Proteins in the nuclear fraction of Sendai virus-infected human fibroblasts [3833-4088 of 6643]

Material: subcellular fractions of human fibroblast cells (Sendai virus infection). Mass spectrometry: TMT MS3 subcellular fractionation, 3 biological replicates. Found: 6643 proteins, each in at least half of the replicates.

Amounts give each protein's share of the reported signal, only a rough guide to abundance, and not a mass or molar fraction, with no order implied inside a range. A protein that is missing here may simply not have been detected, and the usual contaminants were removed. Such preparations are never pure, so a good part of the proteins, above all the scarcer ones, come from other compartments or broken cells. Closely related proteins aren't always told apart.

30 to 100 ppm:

| Gene name | Name | Known location |
| --- | --- | --- |
| AAR2 | Protein AAR2 homolog |  |
| ABRAXAS2 | BRISC complex subunit Abraxas 2 | cytoplasm and nucleus |
| ACP2 | Lysosomal acid phosphatase | lysosome |
| ACSF3 | Malonate--CoA ligase ACSF3, mitochondrial | mitochondrion |
| ACTR10 | Actin-related protein 10 | cytoplasm and cytoskeleton |
| ACVR1 | Activin receptor type-1 | membrane |
| AFG1L | AFG1-like ATPase | mitochondrion |
| AGPAT3 | 1-acyl-sn-glycerol-3-phosphate acyltransferase gamma | endoplasmic reticulum and nucleus |
| AGPAT4 | 1-acyl-sn-glycerol-3-phosphate acyltransferase delta | endoplasmic reticulum |
| AKT1 | RAC-alpha serine/threonine-protein kinase | cytoplasm and nucleus |
| ALDH16A1 | Aldehyde dehydrogenase family 16 member A1 |  |
| ALG1 | Chitobiosyldiphosphodolichol beta-mannosyltransferase | endoplasmic reticulum |
| ALG11 | GDP-Man:Man(3)GlcNAc(2)-PP-Dol alpha-1,2-mannosyltransferase | endoplasmic reticulum |
| ANAPC10 | Anaphase-promoting complex subunit 10 |  |
| ANKRD13A | Ankyrin repeat domain-containing protein 13A | cell membrane and late endosome |
| ANKRD28 | Serine/threonine-protein phosphatase 6 regulatory ankyrin repeat subunit A | nucleus and nucleoplasm |
| AP3S1 | AP-3 complex subunit sigma-1 | Golgi and cytoplasmic vesicle membrane |
| APOL6 | Apolipoprotein L6 | cytoplasm |
| ARHGAP24 | Rho GTPase-activating protein 24 | cytoplasm and cytoskeleton |
| ARMC1 | Armadillo repeat-containing protein 1 | cytoplasm and mitochondrion |
| ASH1L | Histone-lysine N-methyltransferase ASH1L | nucleus and cell junction |
| ATP13A3 | Polyamine-transporting ATPase 13A3 | recycling endosome membrane and early endosome membrane |
| ATP6AP1 | V-type proton ATPase subunit S1 | endoplasmic reticulum and cytoplasmic vesicle |
| ATXN1 | Ataxin-1 | cytoplasm and nucleus |
| B3GLCT | Beta-1,3-glucosyltransferase | endoplasmic reticulum |
| BCKDHA | 2-oxoisovalerate dehydrogenase subunit alpha, mitochondrial | mitochondrion |
| BCKDK | Branched-chain alpha-ketoacid dehydrogenase kinase | mitochondrion |
| BICD1 | Protein bicaudal D homolog 1 | Golgi |
| BIN1 | Myc box-dependent-interacting protein 1 | nucleus and cytoplasm |
| BPNT1 | 3'(2'),5'-bisphosphate nucleotidase 1 |  |
| BRMS1L | Breast cancer metastasis-suppressor 1-like protein | nucleus |
| CAMSAP1 | Calmodulin-regulated spectrin-associated protein 1 | cytoplasm and cytoskeleton |
| CAPG | Macrophage-capping protein | nucleus and cytoplasm |
| CAV2 | Caveolin-2 | nucleus and cytoplasm |
| CBFB | Core-binding factor subunit beta | nucleus |
| CC2D1B | Coiled-coil and C2 domain-containing protein 1B | nucleus |
| CCDC186 | Coiled-coil domain-containing protein 186 |  |
| CDC26 | Anaphase-promoting complex subunit CDC26 | nucleus |
| CDC42EP3 | Cdc42 effector protein 3 | endomembrane system and cytoplasm |
| CDC7 | Cell division cycle 7-related protein kinase | nucleus |
| CENPH | Centromere protein H | nucleus and chromosome |
| CENPK | Centromere protein K | nucleus and chromosome |
| CEP135 | Centrosomal protein of 135 kDa | cytoplasm and cytoskeleton |
| CEP41 | Centrosomal protein of 41 kDa | cytoplasm and cytoskeleton |
| CEP89 | Centrosomal protein of 89 kDa | cytoplasm and cytosol |
| CERT1 | Ceramide transfer protein | cytoplasm and Golgi |
| CFAP20 | Cilia- and flagella-associated protein 20 | nucleus and cytoplasm |
| CHCHD1 | Small ribosomal subunit protein mS37 | mitochondrion and nucleus |
| CLK1 | Dual specificity protein kinase CLK1 | nucleus |
| COMMD4 | COMM domain-containing protein 4 | cytoplasm and nucleus |
| CPNE2 | Copine-2 | cytoplasm and nucleus |
| CPQ | Carboxypeptidase Q | endoplasmic reticulum and Golgi |
| CRABP2 | Cellular retinoic acid-binding protein 2 | cytoplasm and endoplasmic reticulum |
| CREB3L2 | Cyclic AMP-responsive element-binding protein 3-like protein 2 | endoplasmic reticulum and nucleus |
| DCUN1D4 | DCN1-like protein 4 | nucleus |
| DCXR | L-xylulose reductase | membrane |
| DDAH1 | N(G),N(G)-dimethylarginine dimethylaminohydrolase 1 |  |
| DHPS | Deoxyhypusine synthase |  |
| DHRS1 | Dehydrogenase/reductase SDR family member 1 | endoplasmic reticulum |
| DHRS4 | Dehydrogenase/reductase SDR family member 4 | peroxisome and nucleus |
| DIPK2A | Divergent protein kinase domain 2A | cytoplasmic vesicle and copi-coated vesicle |
| DOP1B | Protein DOP1B | early endosome membrane and Golgi |
| DR1 | Protein Dr1 | nucleus |
| DSE | Dermatan-sulfate epimerase | endoplasmic reticulum and Golgi |
| DSEL | Dermatan-sulfate epimerase-like protein | membrane |
| EIF2B4 | Translation initiation factor eIF2B subunit delta | cytoplasm and cytosol |
| EML3 | Echinoderm microtubule-associated protein-like 3 | cytoplasm and cytoskeleton |
| EPB41L5 | Band 4.1-like protein 5 | cytoplasm and cell junction |
| ERI3 | ERI1 exoribonuclease 3 |  |
| ETV6 | Transcription factor ETV6 | nucleus |
| EXOSC4 | Exosome complex component RRP41 | cytoplasm and nucleus |
| EYA3 | Protein phosphatase EYA3 | cytoplasm and nucleus |
| FAM118B | Protein FAM118B | nucleus and cajal body |
| FBH1 | F-box DNA helicase 1 | nucleus and chromosome |
| FBLIM1 | Filamin-binding LIM protein 1 | cell junction and focal adhesion |
| FCF1 | rRNA-processing protein FCF1 homolog | nucleus and nucleolus |
| FGFR1 | Fibroblast growth factor receptor 1 | cell membrane and nucleus |
| FNBP1 | Formin-binding protein 1 | cytoplasm and cytoskeleton |
| FST | Follistatin | secreted and nucleus |
| FUCA2 | Plasma alpha-L-fucosidase | secreted |
| GALNS | N-acetylgalactosamine-6-sulfatase | lysosome |
| GALNT10 | Polypeptide N-acetylgalactosaminyltransferase 10 | Golgi |
| GAS2L3 | GAS2-like protein 3 | cytoplasm and cytoskeleton |
| GLA | Alpha-galactosidase A | lysosome |
| GLRX5 | Glutaredoxin-related protein 5, mitochondrial | mitochondrion |
| GMEB2 | Glucocorticoid modulatory element-binding protein 2 | nucleus and cytoplasm |
| GMPPA | Mannose-1-phosphate guanylyltransferase regulatory subunit alpha | cytoplasm |
| GNA12 | Guanine nucleotide-binding protein subunit alpha-12 | cell membrane and lateral cell membrane |
| GNPNAT1 | Glucosamine 6-phosphate N-acetyltransferase | Golgi and endosome membrane |
| GON4L | GON-4-like protein | nucleus |
| GORASP2 | Golgi reassembly-stacking protein 2 | Golgi and endoplasmic reticulum |
| GPAT4 | Glycerol-3-phosphate acyltransferase 4 | endoplasmic reticulum |
| GPSM1 | G-protein-signaling modulator 1 | cytoplasm and cytosol |
| GTF2H2C | General transcription factor IIH subunit 2-like protein | nucleus |
| GUF1 | Translation factor GUF1, mitochondrial | mitochondrion |
| GUSB | Beta-glucuronidase | lysosome |
| HECTD3 | E3 ubiquitin-protein ligase HECTD3 | cytoplasm and perinuclear region |
| HELZ | Probable helicase with zinc finger domain | nucleus |
| HEXIM1 | Protein HEXIM1 | nucleus and cytoplasm |
| HMBS | Porphobilinogen deaminase | cytoplasm and cytosol |
| HS2ST1 | Heparan sulfate 2-O-sulfotransferase 1 | Golgi |
| HTRA1 | Serine protease HTRA1 | cell membrane and secreted |
| HYCC1 | Hyccin | cytoplasm and cytosol |
| IBTK | Inhibitor of Bruton tyrosine kinase | cytoplasm and membrane |
| INPP5A | Inositol polyphosphate-5-phosphatase A | cell membrane and cell projection |
| INTS2 | Integrator complex subunit 2 | nucleus and cytoplasm |
| INTS5 | Integrator complex subunit 5 | nucleus and cytoplasm |
| IST1 | IST1 homolog | cytoplasmic vesicle and cytoplasm |
| KCNN2 | Small conductance calcium-activated potassium channel protein 2 | membrane and cytoplasm |
| KDM6A | Lysine-specific demethylase 6A | nucleus |
| KHDC4 | KH homology domain-containing protein 4 | nucleus and cytoplasm |
| KIF5A | Kinesin heavy chain isoform 5A | cytoplasm and perinuclear region |
| LGALS8 | Galectin-8 | cytoplasmic vesicle and cytoplasm |
| LIN54 | Protein lin-54 homolog | nucleus |
| MAGED1 | Melanoma-associated antigen D1 | cytoplasm and cell membrane |
| MAN1A2 | Mannosyl-oligosaccharide 1,2-alpha-mannosidase IB | Golgi |
| MAP2K1 | Dual specificity mitogen-activated protein kinase kinase 1 | cytoplasm and cytoskeleton |
| MARK3 | MAP/microtubule affinity-regulating kinase 3 | cell membrane and cell projection |
| MAT2B | Methionine adenosyltransferase 2 subunit beta |  |
| MCRS1 | Microspherule protein 1 | nucleus and nucleolus |
| MED6 | Mediator of RNA polymerase II transcription subunit 6 | nucleus |
| MFF | Mitochondrial fission factor | mitochondrion and peroxisome |
| MGST1 | Microsomal glutathione S-transferase 1 | endoplasmic reticulum and mitochondrion |
| MPP1 | 55 kDa erythrocyte membrane protein | cell membrane and cell projection |
| MRPL10 | Large ribosomal subunit protein uL10m | mitochondrion |
| MRPL20 | Large ribosomal subunit protein bL20m | mitochondrion |
| MTIF3 | Translation initiation factor IF-3, mitochondrial | mitochondrion |
| MTRES1 | Mitochondrial transcription rescue factor 1 | mitochondrion |
| MVB12A | Multivesicular body subunit 12A | cytoplasm and nucleus |
| MVD | Diphosphomevalonate decarboxylase | cytoplasm |
| MYG1 | MYG1 exonuclease | nucleus and nucleoplasm |
| MYO19 | Unconventional myosin-XIX | mitochondrion and cytoplasm |
| NAA16 | N-alpha-acetyltransferase 16, NatA auxiliary subunit |  |
| NCS1 | Neuronal calcium sensor 1 | Golgi and postsynaptic density |
| NDUFB7 | NADH dehydrogenase [ubiquinone] 1 beta subcomplex subunit 7 | mitochondrion |
| NDUFS4 | NADH dehydrogenase [ubiquinone] iron-sulfur protein 4, mitochondrial | mitochondrion |
| NECAP1 | Adaptin ear-binding coat-associated protein 1 | cytoplasmic vesicle and clathrin-coated vesicle membrane |
| NECTIN3 | Nectin-3 | cell membrane and postsynaptic cell membrane |
| NFATC4 | Nuclear factor of activated T-cells, cytoplasmic 4 | cytoplasm and nucleus |
| NFRKB | Nuclear factor related to kappa-B-binding protein | nucleus |
| NFU1 | NFU1 iron-sulfur cluster scaffold homolog, mitochondrial | mitochondrion and cytoplasm |
| NIPSNAP2 | Protein NipSnap homolog 2 | mitochondrion |
| NME3 | Nucleoside diphosphate kinase 3 | mitochondrion and cytoplasm |
| NSMAF | Protein FAN |  |
| NUCKS1 | Nuclear ubiquitous casein and cyclin-dependent kinase substrate 1 | nucleus and chromosome |
| NUDT9 | ADP-ribose pyrophosphatase, mitochondrial | mitochondrion |
| NUMBL | Numb-like protein | cytoplasm |
| OBSL1 | Obscurin-like protein 1 | cytoplasm and cytoskeleton |
| ORC6 | Origin recognition complex subunit 6 | nucleus |
| PANX1 | Pannexin-1 | cell membrane and endoplasmic reticulum |
| PCCA | Propionyl-CoA carboxylase alpha chain, mitochondrial | mitochondrion |
| PCDH18 | Protocadherin-18 | cell membrane |
| PDCD5 | Programmed cell death protein 5 |  |
| PHACTR4 | Phosphatase and actin regulator 4 | cytoplasm and cell projection |
| PHF1 | PHD finger protein 1 | nucleus and cytoplasm |
| PHF23 | PHD finger protein 23 | nucleus and cytoplasm |
| PHF8 | Histone lysine demethylase PHF8 | nucleus and nucleolus |
| PIAS1 | E3 SUMO-protein ligase PIAS1 | nucleus and pml body |
| PIMREG | Protein PIMREG | nucleus and nucleolus |
| PIP4K2A | Phosphatidylinositol 5-phosphate 4-kinase type-2 alpha | cell membrane and nucleus |
| PIP4K2C | Phosphatidylinositol 5-phosphate 4-kinase type-2 gamma | endoplasmic reticulum and cytoplasm |
| PITPNA | Phosphatidylinositol transfer protein alpha isoform | cytoplasm and nucleus |
| PLCD3 | 1-phosphatidylinositol 4,5-bisphosphate phosphodiesterase delta-3 | membrane and cytoplasm |
| POLR2D | DNA-directed RNA polymerase II subunit RPB4 | nucleus |
| POP4 | Ribonuclease P protein subunit p29 | nucleus and nucleolus |
| PPME1 | Protein phosphatase methylesterase 1 |  |
| PPP1R13L | RelA-associated inhibitor | cytoplasm and nucleus |
| PTCD1 | Pentatricopeptide repeat-containing protein 1, mitochondrial | mitochondrion |
| PTPRM | Receptor-type tyrosine-protein phosphatase mu | cell membrane |
| PTPRS | Receptor-type tyrosine-protein phosphatase S | cell membrane and cell projection |
| PUS7L | Pseudouridylate synthase PUS7L |  |
| QDPR | Dihydropteridine reductase |  |
| RAB22A | Ras-related protein Rab-22A | endosome membrane and cell membrane |
| RAB4B | Ras-related protein Rab-4B | cell membrane and early endosome membrane |
| RAB9A | Ras-related protein Rab-9A | cell membrane and endoplasmic reticulum |
| RABEP2 | Rab GTPase-binding effector protein 2 | cytoplasm and early endosome |
| RAMAC | RNA guanine-N7 methyltransferase activating subunit | nucleus |
| RBM23 | Probable RNA-binding protein 23 | nucleus |
| RBMXL1 | RNA binding motif protein, X-linked-like-1 | nucleus |
| RCC1L | RCC1-like G exchanging factor-like protein | mitochondrion |
| RELCH | RAB11-binding protein RELCH | recycling endosome and Golgi |
| RER1 | Protein RER1 | Golgi |
| RIC8A | Chaperone Ric-8A | cytoplasm and cell cortex |
| RMI1 | RecQ-mediated genome instability protein 1 | nucleus |
| RMND1 | Required for meiotic nuclear division protein 1 homolog | mitochondrion |
| RNASEH2C | Ribonuclease H2 subunit C | nucleus |
| RNASEL | 2-5A-dependent ribonuclease | cytoplasm and mitochondrion |
| RNF149 | E3 ubiquitin-protein ligase RNF149 | membrane |
| RNF169 | E3 ubiquitin-protein ligase RNF169 | chromosome and nucleus |
| RNF25 | E3 ubiquitin-protein ligase RNF25 | cytoplasm |
| RP2 | Protein XRP2 | cell membrane and cell projection |
| RPP38 | Ribonuclease P protein subunit p38 | nucleus and nucleolus |
| RPS6KA3 | Ribosomal protein S6 kinase alpha-3 | nucleus and cytoplasm |
| RRAGC | Ras-related GTP-binding protein C | cytoplasm and nucleus |
| RRM2 | Ribonucleoside-diphosphate reductase subunit M2 | cytoplasm and nucleus |
| RUFY2 | RUN and FYVE domain-containing protein 2 | nucleus |
| SDHAF2 | Succinate dehydrogenase assembly factor 2, mitochondrial | mitochondrion |
| SEMA5A | Semaphorin-5A | membrane |
| SEPTIN5 | Septin-5 | cytoplasm and cytoskeleton |
| SERF2 | Small EDRK-rich factor 2 |  |
| SH3BGRL3 | SH3 domain-binding glutamic acid-rich-like protein 3 | cytoplasm and cytosol |
| SHC1 | SHC-transforming protein 1 | cytoplasm and cell junction |
| SLC35B2 | Adenosine 3'-phospho 5'-phosphosulfate transporter 1 | Golgi |
| SLC39A14 | Metal cation symporter ZIP14 | cell membrane and apical cell membrane |
| SMG7 | Nonsense-mediated mRNA decay factor SMG7 | cytoplasm and nucleus |
| SNX17 | Sorting nexin-17 | cytoplasm and early endosome |
| SNX8 | Sorting nexin-8 | early endosome membrane |
| SPC25 | Kinetochore protein Spc25 | nucleus and chromosome |
| SPRY4 | Protein sprouty homolog 4 | cytoplasm and cell projection |
| STX6 | Syntaxin-6 | Golgi and recycling endosome membrane |
| STX7 | Syntaxin-7 | early endosome membrane |
| SUV39H1 | Histone-lysine N-methyltransferase SUV39H1 | nucleus and nucleoplasm |
| SYDE1 | Rho GTPase-activating protein SYDE1 |  |
| SYTL4 | Synaptotagmin-like protein 4 | membrane and cell membrane |
| TAPBP | Tapasin | endoplasmic reticulum |
| TBC1D4 | TBC1 domain family member 4 | cytoplasm |
| TBK1 | Serine/threonine-protein kinase TBK1 | cytoplasm |
| TDRD3 | Tudor domain-containing protein 3 | cytoplasm and nucleus |
| TFAP2A | Transcription factor AP-2-alpha | nucleus |
| TIMELESS | Protein timeless homolog | nucleus and chromosome |
| TIMM17A | Mitochondrial import inner membrane translocase subunit Tim17-A | mitochondrion |
| TLE3 | Transducin-like enhancer protein 3 | nucleus |
| TMEM120A | Transmembrane protein 120A | cell membrane and nucleus |
| TMEM263 | Transmembrane protein 263 | membrane |
| TMEM41B | Transmembrane protein 41B | endoplasmic reticulum and endomembrane system |
| TOR1B | Torsin-1B | endoplasmic reticulum and nucleus |
| TPP1 | Tripeptidyl-peptidase 1 | lysosome and melanosome |
| TRAFD1 | TRAF-type zinc finger domain-containing protein 1 |  |
| TRAPPC5 | Trafficking protein particle complex subunit 5 | Golgi and endoplasmic reticulum |
| TRIM16 | Tripartite motif-containing protein 16 | cytoplasm |
| TRMU | Mitochondrial tRNA-specific 2-thiouridylase 1 | mitochondrion |
| TSHZ3 | Teashirt homolog 3 | nucleus and cell projection |
| TST | Thiosulfate sulfurtransferase | mitochondrion |
| TTC13 | Tetratricopeptide repeat protein 13 |  |
| TTC4 | Tetratricopeptide repeat protein 4 | nucleus and nucleoplasm |
| TUBG1 | Tubulin gamma-1 chain | cytoplasm and cytoskeleton |
| TUT1 | Speckle targeted PIP5K1A-regulated poly(A) polymerase | nucleus and nucleolus |
| TUT4 | Terminal uridylyltransferase 4 | nucleus and cytoplasm |
| UBA3 | NEDD8-activating enzyme E1 catalytic subunit |  |
| UBQLN4 | Ubiquilin-4 | nucleus and cytoplasm |
| UFC1 | Ubiquitin-fold modifier-conjugating enzyme 1 |  |
| URGCP | Up-regulator of cell proliferation | cytoplasm and nucleus |
| URI1 | Unconventional prefoldin RPB5 interactor 1 | nucleus and cytoplasm |
| UTP23 | rRNA-processing protein UTP23 homolog | nucleus and nucleolus |
| VAC14 | Protein VAC14 homolog | endosome membrane and microsome membrane |
| VEZT | Vezatin | cell membrane and cell projection |
| VPS8 | Vacuolar protein sorting-associated protein 8 homolog | early endosome |
| VTA1 | Vacuolar protein sorting-associated protein VTA1 homolog | cytoplasm and endosome membrane |
| VTI1A | Vesicle transport through interaction with t-SNAREs homolog 1A | cytoplasmic vesicle and Golgi |
| WDR19 | WD repeat-containing protein 19 | cell projection and cilium |
| WDR89 | WD repeat-containing protein 89 |  |
| WWP2 | NEDD4-like E3 ubiquitin-protein ligase WWP2 | nucleus |
| YKT6 | Synaptobrevin homolog YKT6 | cytoplasm and cytosol |
| ZBTB1 | Zinc finger and BTB domain-containing protein 1 | nucleus and nucleoplasm |
| ZFX | Zinc finger X-chromosomal protein | nucleus |
| ZMIZ1 | Zinc finger MIZ domain-containing protein 1 | nucleus and nucleoplasm |